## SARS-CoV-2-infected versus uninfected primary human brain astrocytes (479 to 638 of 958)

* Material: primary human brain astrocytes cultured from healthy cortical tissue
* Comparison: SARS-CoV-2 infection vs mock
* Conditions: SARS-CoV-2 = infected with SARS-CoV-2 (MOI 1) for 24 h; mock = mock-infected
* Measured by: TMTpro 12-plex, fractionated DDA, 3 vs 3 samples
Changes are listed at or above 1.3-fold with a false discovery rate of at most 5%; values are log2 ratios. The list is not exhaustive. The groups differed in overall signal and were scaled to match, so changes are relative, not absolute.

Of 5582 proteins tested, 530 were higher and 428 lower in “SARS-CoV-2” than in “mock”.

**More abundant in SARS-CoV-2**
* LRP6: +0.5, q=0.02
* VMA22: +0.5, q=0.01
* MTRES1: +0.5, q=0.02
* SORL1: +0.5, q=0.03
* TMPO: +0.5, q=0.03
* UQCC2: +0.5, q=0.01
* PCDHGB5: +0.5, q=0.03
* IER3IP1: +0.5, q=0.02
* JUNB: +0.5, q=0.02
* LSAMP: +0.5, q=0.03
* NDUFA8: +0.5, q=0.02
* TTC3: +0.5, q=0.05
* CHMP1A: +0.5, q=0.01
* CHMP4A: +0.5, q=0.04
* ANP32A: +0.5, q=0.01
* ACP1: +0.5, q=0.01
* CHP1: +0.5, q=0.01
* RACGAP1: +0.5, q=0.03
* PAFAH1B2: +0.5, q=0.02
* LSM7: +0.5, q=0.02
* COQ3: +0.5, q=0.02
* SERBP1: +0.5, q=0.02
* HMG20A: +0.5, q=0.02
* NAA40: +0.5, q=0.03
* GLRX2: +0.5, q=0.03
* ENO3: +0.5, q=0.02
* ZNF512: +0.5, q=0.01
* FDX1: +0.5, q=0.02
* PSME2: +0.5, q=0.02
* DNAJC2: +0.5, q=0.02
* ATXN1: +0.5, q=0.04
* ARID1A: +0.5, q=0.02
* LGALS3: +0.5, q=0.02
* GFPT2: +0.5, q=0.03
* NDUFS6: +0.5, q=0.01
* CORO1A: +0.5, q=0.03
* REPS1: +0.5, q=0.03
* RPL36A: +0.5, q=0.02
* H1-10: +0.5, q=0.05
* CASC3: +0.5, q=0.02
* HPRT1: +0.5, q=0.02
* ERP29: +0.5, q=0.02
* ADCY7: +0.5, q=0.02
* RPLP2: +0.5, q=0.05
* HMGN3: +0.5, q=0.04
* SMIM15: +0.5, q=0.02
* HSPA9: +0.5, q=0.01
* EMILIN1: +0.5, q=0.02
* BCL7A: +0.5, q=0.02
* NEDD8: +0.5, q=0.03
* ZC3H13: +0.5, q=0.03
* KGD4: +0.5, q=0.01
* ST13: +0.5, q=0.02
* UBE2V2: +0.5, q=0.03
* NAAA: +0.5, q=0.05
* GCA: +0.5, q=0.02
* ANP32B: +0.5, q=0.02
* PDCD6: +0.5, q=0.04
* SAP18: +0.5, q=0.01
* RWDD1: +0.5, q=0.01
* SSB: +0.5, q=0.02
* PFDN2: +0.5, q=0.01
* RANBP1: +0.5, q=0.02
* DPM3: +0.5, q=0.02
* MRPL12: +0.5, q=0.04
* SYNE3: +0.5, q=0.02
* PDHX: +0.5, q=0.02
* ATP5ME: +0.5, q=0.01
* SLC39A14: +0.5, q=0.01
* COX4I1: +0.5, q=0.02
* VPS4A: +0.5, q=0.02
* CNBP: +0.5, q=0.02
* TFE3: +0.5, q=0.02
* TBCA: +0.5, q=0.01
* RBM3: +0.5, q=0.03
* CWC15: +0.5, q=0.02
* FABP5: +0.5, q=0.03
* SCAF1: +0.5, q=0.01
* NOSIP: +0.5, q=0.04
* NOL8: +0.5, q=0.02

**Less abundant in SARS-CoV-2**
* NOC4L: -0.5, q=0.02
* KCNMA1: -0.5, q=0.03
* BCAT2: -0.5, q=0.02
* IGFBP3: -0.5, q=0.03
* BLVRA: -0.5, q=0.01
* CPPED1: -0.5, q=0.03
* SORBS3: -0.5, q=0.02
* LRATD2: -0.5, q=0.02
* RHOJ: -0.5, q=0.04
* ORMDL3: -0.5, q=0.02
* SPG21: -0.5, q=0.02
* RASA3: -0.5, q=0.01
* CCDC30: -0.5, q=0.01
* WDR1: -0.5, q=0.02
* RAB11FIP5: -0.5, q=0.03
* RPN2: -0.5, q=0.02
* SPTLC2: -0.5, q=0.02
* PDLIM4: -0.5, q=0.04
* ARMCX2: -0.5, q=0.03
* AUP1: -0.5, q=0.02
* PFN1: -0.5, q=0.02
* GPR107: -0.5, q=0.02
* MYL9: -0.5, q=0.04
* MYDGF: -0.5, q=0.05
* MDGA1: -0.5, q=0.04
* AP2B1: -0.5, q=0.02
* QARS1: -0.5, q=0.02
* CYB5R3: -0.5, q=0.04
* ARL8A: -0.5, q=0.02
* EHHADH: -0.5, q=0.04
* RPL35A: -0.5, q=0.02
* POTEJ: -0.5, q=0.03
* RPL37A: -0.5, q=0.02
* MGST3: -0.5, q=0.02
* PRKACB: -0.5, q=0.03
* ARFGAP3: -0.5, q=0.02
* CNN2: -0.5, q=0.03
* TWF1: -0.5, q=0.02
* TBC1D2: -0.5, q=0.02
* CDK7: -0.5, q=0.02
* RPS7: -0.5, q=0.02
* CPQ: -0.5, q=0.02
* EEA1: -0.5, q=0.02
* CYP51A1: -0.5, q=0.02
* NAT14: -0.5, q=0.03
* CYB5R1: -0.5, q=0.02
* RRAS: -0.5, q=0.02
* RPL27: -0.5, q=0.02
* TOR1A: -0.5, q=0.05
* FHL1: -0.5, q=0.01
* RAB2B: -0.5, q=0.02
* ATP5MF: -0.5, q=0.02
* RAB6A: -0.5, q=0.02
* BTN3A1: -0.5, q=0.03
* BCKDHB: -0.4, q=0.02
* RAB2A: -0.4, q=0.02
* AP1S2: -0.4, q=0.03
* NAGLU: -0.4, q=0.02
* ACTN3: -0.4, q=0.03
* MVK: -0.4, q=0.04
* TGFBR2: -0.4, q=0.03
* RRM2B: -0.4, q=0.02
* ZFYVE1: -0.4, q=0.02
* MICALL2: -0.4, q=0.03
* FLNC: -0.4, q=0.02
* MYLK: -0.4, q=0.03
* LUZP1: -0.4, q=0.04
* LAMC1: -0.4, q=0.02
* MPDU1: -0.4, q=0.02
* SGPP1: -0.4, q=0.05
* SLC33A1: -0.4, q=0.02
* GNAI2: -0.4, q=0.02
* LTBP2: -0.4, q=0.02
* AP1M1: -0.4, q=0.02
* TAP2: -0.4, q=0.02
* DYNC1H1: -0.4, q=0.02
* ATL3: -0.4, q=0.02
* COPE: -0.4, q=0.02
* DECR2: -0.4, q=0.03
* MPV17: -0.4, q=0.02